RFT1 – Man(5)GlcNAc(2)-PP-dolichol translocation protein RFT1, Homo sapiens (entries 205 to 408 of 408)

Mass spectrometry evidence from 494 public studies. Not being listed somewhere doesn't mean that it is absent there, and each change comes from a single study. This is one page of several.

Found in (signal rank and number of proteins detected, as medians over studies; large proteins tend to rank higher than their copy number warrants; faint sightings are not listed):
- pelvis	rank 3300 of 5400 (1 study)
- valve interstitial cells	rank 3900 of 7600 (1 study)
- bladder cancer cell lines	rank 3100 of 4900 (1 study)
- mobilized peripheral blood CD34+ cells	rank 4100 of 8300 (1 study)
- microglia	rank 3800 of 7200 (1 study)
- Huh7 cells (Homo sapiens with SARS coronavirus)	rank 3600 of 6500 (1 study)
- exocrine pancreas parenchyma	rank 3500 of 5900 (1 study)
- liver	rank 3400 of 5600 (3 studies, 2800 to 4100)
- mesangial cells	rank 3800 of 6800 (1 study)
- pancreatic tumor	rank 4000 of 7600 (1 study)
- NCI-H292 cells	rank 3500 of 6000 (1 study)
- differentiated neural progenitor cells	rank 3500 of 5900 (1 study)
- pancreatic cancer cells	rank 3800 of 7000 (2 studies, 3100 to 4500)
- prostate cancer cells	rank 4200 of 8400 (2 studies, 4100 to 4200)
- WM239A cells	rank 3900 of 7200 (1 study)
- HT-29 cells	rank 4200 of 8300 (4 studies, 1200 to 4400)
- HCT116 cells	rank 3900 of 7300 (12 studies, middle half 3400 to 4200)
- iPSC-derived astrocytes (Homo sapiens with JC polyomavirus)	rank 4000 of 7600 (1 study)
- colon organoids	rank 4000 of 7500 (1 study)
- bone marrow mesenchymal stem cells	rank 3900 of 7100 (1 study)
- MDA-MB-231 cells	rank 3700 of 6300 (12 studies, middle half 3200 to 3800)
- LS180 cells	rank 4800 of 11000 (1 study)
- IMR-90 cells	rank 4000 of 7500 (1 study)
- VCaP cells	rank 3900 of 7100 (1 study)
- ES-2 cells	rank 3200 of 4800 (1 study)
- HPAF-II cells	rank 3300 of 4900 (1 study)
- LS1034 cells	rank 4200 of 7900 (1 study)
- pelvis bone marrow	rank 3500 of 5500 (1 study)
- embryoid bodies	rank 4600 of 9500 (1 study)
- brain	rank 3500 of 5500 (2 studies, 3100 to 3800)
- stem cell-derived cerebral organoids	rank 3500 of 5600 (1 study)
- cortical organoids	rank 3300 of 4900 (1 study)
- NIH:OVCAR-3 cells	rank 3300 of 4900 (1 study)
- choroid plexus organoids	rank 3800 of 6300 (1 study)
- umbilical vein endothelial cells	rank 3700 of 6200 (2 studies)
- peripheral blood leukemia cells	rank 3600 of 5600 (3 studies, 3400 to 3800)
- articular chondrocytes	rank 4000 of 7200 (1 study)
- DLD-1 cells	rank 4500 of 8900 (3 studies, 3600 to 5200)
- 1321N1 cells	rank 5000 of 11000 (1 study)
- T24 cells	rank 3700 of 5700 (3 studies, 2000 to 3700)
- breast tumor	rank 3700 of 5700 (2 studies, 3000 to 4300)
- melanoma	rank 4200 of 7400 (2 studies, 4000 to 4400)
- HCCLM3 cells	rank 3800 of 5800 (1 study)
- iPSC-derived cardiomyocytes	rank 5200 of 11000 (1 study)
- OE33 cells	rank 3700 of 5500 (1 study)
- medulloblastoma	rank 4400 of 7700 (2 studies, 3800 to 5000)
- embryonic stem cells	rank 4500 of 8100 (4 studies, 4300 to 5200)
- SK-N-BE(2) cells	rank 4300 of 7600 (1 study)
- iPSC-derived myoblasts	rank 3800 of 5700 (1 study)
- AMO-1 cells	rank 3600 of 5300 (1 study)
- Caco-2 cells	rank 4000 of 6300 (2 studies, 3200 to 4700)
- jejunal mucosa	rank 4000 of 6400 (1 study)
- enteroids	rank 4000 of 6300 (1 study)
- KYSE-270 cells	rank 4600 of 8300 (1 study)
- germinal vesicle oocytes	rank 3900 of 6000 (1 study)
- MDA-MB-231-LM2 cells	rank 3800 of 5600 (1 study)
- SEM cells	rank 4600 of 8100 (1 study)
- UT-7 cells	rank 3900 of 5900 (1 study)
- KCNR cells	rank 4800 of 8700 (1 study)
- iPSC-derived macrophages	rank 4900 of 9100 (1 study)
- induced neurons	rank 4900 of 8700 (2 studies)
- HaCaT cells	rank 4900 of 9000 (2 studies, 4100 to 5800)
- telencephalic organoids	rank 4000 of 5900 (1 study)
- osteoblasts	rank 4400 of 7100 (1 study)
- mesenchymal stem cells	rank 4300 of 6800 (1 study)
- A549 cells (Homo sapiens with Influenza A virus)	rank 4900 of 8800 (2 studies, 3900 to 5900)
- testis	rank 4000 of 5700 (1 study)
- SKOV3-IP1 cells	rank 4200 of 6300 (1 study)
- Caco-2 cells (Homo sapiens with Severe acute respiratory syndrome coronavirus 2)	rank 4500 of 7400 (1 study)
- glioblastoma cells	rank 4500 of 7200 (3 studies, 4400 to 5600)
- MAST109 cells	rank 4900 of 8700 (1 study)
- iPSC-derived endothelial cells	rank 4300 of 6700 (1 study)
- RS4;11 cells	rank 4100 of 5800 (1 study)
- lung	rank 5000 of 8800 (3 studies, 3200 to 6200)
- LS174T cells	rank 4100 of 6000 (1 study)
- K029A cells	rank 4200 of 6300 (1 study)
- OCI-Ly1 cells	rank 4800 of 7900 (1 study)
- HMy2.C1R cells	rank 4700 of 7700 (1 study)
- colorectal tumor	rank 5400 of 10000 (1 study)
- SK-MEL-28 cells	rank 5600 of 11000 (1 study)
- iPSC-derived dopaminergic neurons	rank 5100 of 8800 (1 study)
- GSC456 glioblastoma stem cells	rank 4600 of 7000 (1 study)
- TT cells	rank 5000 of 8100 (1 study)
- iPSC-derived retinal pigment epithelium	rank 4800 of 7600 (1 study)
- Mast97 cells	rank 5200 of 8700 (1 study)
- 1BR3-hTERT cells	rank 4800 of 7400 (1 study)
- ARPE-19 cells	rank 4500 of 6600 (2 studies, 3300 to 5700)
- skin organoid epidermis	rank 4700 of 7100 (1 study)
- colon goblet cells	rank 4600 of 6800 (1 study)
- GAMG cells	rank 4800 of 7400 (1 study)
- osteosarcoma cells	rank 4700 of 7100 (1 study)
- metastatic pancreatic ductal adenocarcinoma tumor	rank 4700 of 7000 (1 study)
- Hep3B2.1-7 cells	rank 4600 of 6600 (1 study)
- OECM-1 cells	rank 4600 of 6700 (1 study)
- giant cell tumor of bone cells	rank 4800 of 7000 (1 study)
- hESC-derived organoids	rank 4900 of 7200 (1 study)
- foreskin fibroblasts	rank 5000 of 7200 (1 study)
- A-498 cells	rank 5100 of 7400 (1 study)
- Flp-In T-REx 293 cells	rank 5500 of 8300 (1 study)
- COR-L24 cells	rank 5600 of 8500 (1 study)
- head and neck squamous cell carcinoma tumor	rank 5900 of 9200 (1 study)
- JJN-3 cells	rank 5700 of 8400 (1 study)
- SNU-C5 cells (Homo sapiens with Escherichia coli)	rank 6100 of 9100 (1 study)
- MDA-MB-468 cells	rank 6700 of 11000 (1 study)
- lentoid bodies	rank 6100 of 8700 (1 study)

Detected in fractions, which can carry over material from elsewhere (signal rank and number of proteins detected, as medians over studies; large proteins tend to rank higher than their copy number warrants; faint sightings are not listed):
- HEK293T cells, SEC61b-positive ER membrane vesicles	rank 190 of 1700 (1 study)
- HEK293T cells, REEP5-positive ER membrane vesicles	rank 380 of 3700 (1 study)
- P493-6 cells, membranes	rank 360 of 2700 (1 study)
- SHEP21N cells, membranes	rank 400 of 3200 (1 study)
- HEK293T cells, mitochondria	rank 600 of 2700 (1 study)
- HEK293 cells, mitochondria	rank 1100 of 7000 (2 studies, 590 to 1500)
- lung adenocarcinoma cell lines, membranes	rank 600 of 2200 (1 study)
- AMO-1 cells, cell surface	rank 760 of 3000 (2 studies, 750 to 770)
- metastatic melanoma tissue, extracellular vesicles	rank 1100 of 6000 (1 study)
- glioblastoma cells, mitochondria-associated membranes	rank 1700 of 7500 (1 study)
- HEK293T cells, microsomes	rank 1600 of 5600 (1 study)

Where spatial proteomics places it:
- endoplasmic reticulum	Flp-In 293 cells, MRC-5 cells, U2OS cells, liver, HEK293 cells, SGBS adipocytes, iNeurons, A549 cells

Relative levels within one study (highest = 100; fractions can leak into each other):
- ML-2 cells 100, HL-60 cells 100, MM6 cells 71, PL-21 cells 70, down to RS4;11 cells 23
- SU.86.86 cells 100, KYSE-270 cells 25, TT cells 18, COR-L24 cells 14
- Jurkat cells 100, HEK293T cells 69, CAL-33 cells 51, SK-N-AS cells 46
- SNU-182 cells 100, HuH-6 cells 79, Hep3B cells 70, HepG2 cells 69, down to SNU-387 cells 29
- Jurkat cells 100, LPS141 cells 97, NCI-H1975 cells 72, BLM cells 71, down to K562 cells 29
- AsPC-1 cells 100, HPAC cells 94, MIA PaCa-2 cells 67, PANC-1 cells 33, down to Panc 10.05 cells 4
- SNU-182 cells 100, Huh-6 cells 80, Hep3B cells 70, HepG2 cells 69, down to SNU-387 cells 29
- GIN28 cells 100, astrocytes 72, GIN31 cells 52, GIN8 cells 47
- fractions of neural stem cells: nucleus 100, whole 78, cytosol 46
- NOMO-1 cells 100, MOLM-16 cells 35, K562 cells 22
- fractions of HEK293T cells: REEP5-positive ER membrane vesicles 100, microsomes 9, whole 3
- fractions of HEK293T cells: SEC61b-positive ER membrane vesicles 100, microsomes 11, whole 5
- fractions of MDA-MB-231 cells: motile vesicles 100, large extracellular vesicles 93, blebbisomes 65, small extracellular vesicles 4

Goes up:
- 22Rv1 prostate cancer cells vs benign RWPE-1 cells, both in MEM, in human 22Rv1 prostate cancer cells vs human RWPE-1 benign prostate epithelial cells: 3.4x (n=3)
- osteogenic induction for 14 days vs growth medium (day 0), mock control cells, in human ASC/TERT1 adipose-derived mesenchymal stem cells carrying an empty vector: 2.2x (n=3)
- osteogenic induction for 14 days vs growth medium (day 0), control shRNA cells, in human ASC/TERT1 adipose-derived mesenchymal stem cells carrying a control shRNA vector: 4.6x (n=3)
- adipogenic differentiation (14 days) vs undifferentiated, in human bone marrow-derived mesenchymal stromal cells expanded in culture: 1.9x (n=5)
- development group (neonates and infants) vs children and adults, in brain microvessels isolated from post-mortem human cortex: 2.7x (n=10)
- colon tumour vs non-tumour mucosa, in extracellular vesicles isolated from the interstitium of human colon tissue: 1.8x (n=10)
- hypoxia (1% O2, 1 week) vs normoxia (21% O2), in human HEK293 wild-type cells: 1.7x (n=3)
- HNF4A DNA-binding domain deletion vs wild type, at day 16, in immature hepatocytes (day 16 of differentiation) derived from human embryonic stem cells: quantified only in Day 16 DBD mutant (n=4)
- narciclasine (24 h) vs DMSO, in human HMC3 microglial cells: 1.7x (n=3)
- Torin2 (24 h) vs DMSO, in human HMC3 microglial cells: 1.5x (n=3)
- induced hepatocytes vs iPSCs, both control, in induced hepatocytes differentiated from human iPSCs in culture vs human induced pluripotent stem cells: 1.7x (n=5)
- ATG12 knockout vs wild type, in human H9 embryonic stem cell-derived induced neurons at day 20 of differentiation: 1.4x (n=4)
- day 5 vs day 3 of doxycycline-induced NGN3 differentiation, in human NGN3-inducible iPSC-derived neurons (NGN3m line) differentiated in culture: 1.7x (n=3)
- day 4 of differentiation vs day 0 iPSCs, in human Ff-I01 iPSCs differentiated into hepatocyte-like cells in 2D culture: 1.8x (n=2)
- day 7 of differentiation vs day 0 iPSCs, in human Ff-I01 iPSCs differentiated into hepatocyte-like cells in 2D culture: 2.1x (n=3)
- day 9 of differentiation vs day 0 iPSCs, in human Ff-I01 iPSCs differentiated into hepatocyte-like cells in 2D culture: 2x (n=3)
- day 11 of differentiation vs day 0 iPSCs, in human Ff-I01 iPSCs differentiated into hepatocyte-like cells in 2D culture: 2.2x (n=3); this study has 3 more such comparisons
- imatinib-resistant ImR vs parental K562, both drug-free, in human K562 chronic myeloid leukemia cells and their imatinib-resistant derivative ImR: 1.4x (n=4)
- LNCaP prostate cancer cells vs benign RWPE-1 cells, both in MEM, in human LNCaP prostate cancer cells vs human RWPE-1 benign prostate epithelial cells: 1.6x (n=3)
- long-term estrogen deprivation vs parental regular medium, in human MCF7 breast cancer cells: 1.6x (n=3)
- radioresistant OE33R vs parental radiosensitive OE33P, in human OE33 oesophageal adenocarcinoma cells: 1.8x (n=4)
- PRLX-93936 (500 nM, 10 h) vs DMSO, in human PANC-1 pancreatic cancer cells: 1.5x (n=3)
- 500 nM brequinar (7 days) vs DMSO, in human PaTu-8902 pancreatic cancer cells: 1.4x (n=3)
- 5 uM brequinar (7 days) vs DMSO, in human PaTu-8902 pancreatic cancer cells: 1.4x (n=3)
- PC3 prostate cancer cells vs benign RWPE-1 cells, both in MEM, in human PC3 prostate cancer cells vs human RWPE-1 benign prostate epithelial cells: 2.5x (n=3)
- day 8 vs day 0 of neuronal induction, 3D culture, in human ReNcell neural stem cells differentiated into neurons: 1.6x (n=2)
- 48 h after enzymatic dissociation vs undissociated monolayer, in human induced pluripotent stem cell-derived retinal pigment epithelium monolayers: 1.4x (n=3)
- 10 µM TBBPA vs DMSO (8 days), in in vitro differentiated human SGBS adipocytes: 1.7x (n=4)
- FT671 vs DMSO, undifferentiated, in human SH-SY5Y neuroblastoma cells: quantified only in Undiff FT671 (n=3)
- PMA-differentiated M0 macrophages vs undifferentiated THP-1 monocytes, in PMA-differentiated human THP-1 macrophages vs human THP-1 cells: 2x (n=3)

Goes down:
- SARS-CoV-2 infection vs mock, in primary human brain astrocytes cultured from healthy cortical tissue: 1.5x (n=3)
- HIV-1 and SARS-CoV-2 co-infection vs mock, in primary human brain astrocytes cultured from healthy cortical tissue: 1.4x (n=3)
- cortical organoids (IDMA medium) vs undifferentiated iPSCs, in 10-week cortical organoids differentiated from human induced pluripotent stem cells vs human induced pluripotent stem cells (UCLiOO017-A-1 line): 1.6x (n=3)
- Torin vs DMSO, in cultured human cells (FamC set): 1.3x (n=4)
- neoplastic parenchyma vs histologically healthy acinar parenchyma, in microdissected parenchymal regions of pancreas from pancreatic ductal adenocarcinoma patients: 2.1x (n=9)
- 5 µM FRB56 vs untreated, in patient-derived GNS166 glioma stem cells cultured as adherent neural stem cell cultures: 1.6x (n=4)
- gefitinib-resistant HCC827/GR vs parental HCC827, in human HCC827 lung adenocarcinoma cells: 2.1x (n=3)
- formalin fixation vs fresh-frozen, 120 min heat incubation, in human HEK293 cells: quantified only in fresh 120 min (n=4)
- AAV5 triple transfection (72 h) vs mock transfection, in human FreeStyle 293-F (HEK293) suspension cells: 6.1x (n=3)
- day 8 vs day 0 of neuronal differentiation, in H9 human embryonic stem cells differentiating into induced neurons by NGN2 induction: 1.3x (n=2)
- day 7 of neuronal induction vs undifferentiated iPSCs, in human iPSC-derived cells carrying doxycycline-inducible NGN2, cultured feeder-free: 1.5x (n=3)
- apical-out suspension culture vs Matrigel culture, both in differentiation medium for 6 days, in human jejunal enteroids derived from adult stem cells: 2.2x (n=4)
- day 10 vs day 1 of differentiation, without IGF1, in primary human myotubes differentiated in culture from skeletal muscle myoblasts in serum-free medium: 1.8x (n=4)
- day 10 vs day 1 of differentiation, with IGF1, in primary human myotubes differentiated in culture from skeletal muscle myoblasts in serum-free medium: 1.8x (n=4)
- MEK inhibitor (72 h) vs DMSO, in human high-grade serous ovarian cancer cells: quantified only in DMSO (n=3)
- temozolomide for 6 days vs untreated, in human U251 glioblastoma cells under continuous temozolomide treatment: 1.9x (n=5)

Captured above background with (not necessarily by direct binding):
- CD47 pull-down vs control vector, in anti-HA pull-downs from human glioblastoma cells: 2.4x (n=3)
- SLC6A8 wild-type pull-down vs GFP alone, in Strep-Tactin pull-downs from human HEK293 Jump-In cells expressing Strep-HA tagged bait: quantified only in SLC6A8 WT (n=2)
- ZDHHC7(L57G) vs wild-type ZDHHC7, both labelled with 20-Bz probe, in probe-labelled, click-enriched proteins from human HEK293T cells overexpressing ZDHHC7: quantified only in L57G mutant (n=4)
- ARL6IP1 homodimer (V1-ARL6IP1/V2-ARL6IP1) pull-down vs Venus control, in GFP-Trap pull-downs from human HEK293T cells transiently expressing split-Venus constructs: quantified only in ARL6IP1 homodimer (n=3)
- ARL6IP1-FAM134B heterodimer (V1-ARL6IP1/V2-FAM134B) pull-down vs Venus control, in GFP-Trap pull-downs from human HEK293T cells transiently expressing split-Venus constructs: quantified only in Heterodimer (n=3)
- FAM134C homodimer pull-down vs Venus fragments alone, in anti-GFP pull-downs from human HEK293T cells transiently expressing split-Venus fragments: quantified only in FAM134C homodimer (n=3)
- FAM134B BiCAP pull-down vs control vector pull-down, in anti-GFP BiCAP pull-downs from human HEK293T cells co-expressing V1 and V2 constructs: 11x (n=3)
- FAM134B BiCAP pull-down vs control vector pull-down, both with Torin 1, in anti-GFP BiCAP pull-downs from human HEK293T cells co-expressing V1 and V2 constructs: 16x (n=3)
- lysosomal APEX2 (LAMP1) vs cytosolic APEX2 (NES), in streptavidin pull-downs of APEX2-biotinylated proteins from human HEK293T cells: 12x (n=3)
- PLD3-FLAG pull-down vs untagged PLD3 control, in anti-FLAG pull-downs from human HEK293T cells co-expressing PLD3 and FICD: 28x (n=3)
- TOMM22-FLAG pull-down vs empty vector pull-down, both after tBu-PhoX crosslinking, in anti-FLAG pull-downs from mitochondria of human HEK293T cells: quantified only in TOMM22-FLAG crosslinked (n=5)
- APEX2-lamin A fusion vs free APEX2, in streptavidin pull-downs of biotinylated proteins from live human HEK293T cells expressing APEX2 constructs: 2.6x (n=4)
- TurboID-TMEM120A vs TurboID-NES, in streptavidin pull-downs from ER membrane fractions of human HEK293T cells treated with oleic acid: 7.7x (n=3)
- PRICKLE2 miniTurboID vs miniTurboID alone, in streptavidin pull-downs of biotinylated proteins from human HEK293 T-REx cells expressing miniTurboID-V5: 4.2x (n=5)
- PRICKLE3 miniTurboID vs miniTurboID alone, in streptavidin pull-downs of biotinylated proteins from human HEK293 T-REx cells expressing miniTurboID-V5: 3.9x (n=5)
- ZDHHC20(Y181G) vs wild-type ZDHHC20, both labelled with 18-Bz probe, in probe-labelled, click-enriched proteins from human PANC-1 cells overexpressing ZDHHC20: 2.4x (n=4)
- OB-b3 probe vs parent compound OB-b alone, in streptavidin-type (NeutrAvidin) enrichment of probe-labelled proteins from human SJSA-1 cells: quantified only in probe (n=4)
- probe PP-2 vs parent compound without probe, in biotin-neutravidin enrichments of photo-crosslinked, clicked proteins from human SJSA-1 osteosarcoma cells: quantified only in probe (n=4)
- NS4A BioID vs negative control, in BioID proximity-labelled proteins from human T-REx HEK293 cells: quantified only in NS4A (n=4)
- Cav-1 pull-down vs IgG isotype control pull-down, in anti-Cav-1 pull-downs from human XG-21 myeloma cells vs anti-IgG isotype control pull-downs from human XG-21 myeloma cells: quantified only in Cav-1 IP (n=5)

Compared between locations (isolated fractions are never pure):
- membrane/organelle fraction vs cytosol, resting cells, in Homo sapiens CD4+ T cells: 3x higher (n=3)
- nuclear fraction vs cytoplasmic fraction, in Homo sapiens HEK293F cells: 2x lower (n=4)
- microsomes vs cell lysate, in human HEK293T cells expressing cleavable epitope-tagged REEP5: 2.8x higher (n=3)
- microsomes vs cell lysate, in human HEK293T cells expressing cleavable epitope-tagged SEC61b: 1.9x higher (n=3)
- HepG2 cells vs PH5CH hepatocytes, in Homo sapiens: 1.8x higher (n=3)
- MoVes vs small EVs, in extracellular vesicles from human MDA-MB-231 breast cancer cells: 27x higher (n=3)
- nucleus vs cytosol, in human neural stem cells: 2.1x higher (n=4)
- islets vs exocrine tissue, non-pregnant, in Homo sapiens: 1.8x lower (n=6)